**LOC_Os03g33580 Mitotic checkpoint protein BUB3, putative, expressed in Oryza sativa**

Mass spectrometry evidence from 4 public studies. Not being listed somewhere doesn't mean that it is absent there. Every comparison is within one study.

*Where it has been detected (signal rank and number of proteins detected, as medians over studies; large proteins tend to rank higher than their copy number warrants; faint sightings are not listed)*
leaf (Oryza sativa with Magnaporthe oryzae) [#860 of 2300 (1 study)]
seedling [#2300 of 4200 (1 study)]
leaf [#2500 of 4500 (2 studies, 1100 to 3800)]
shoot (Oryza sativa with Rhizoctonia solani) [#2900 of 4300 (1 study)]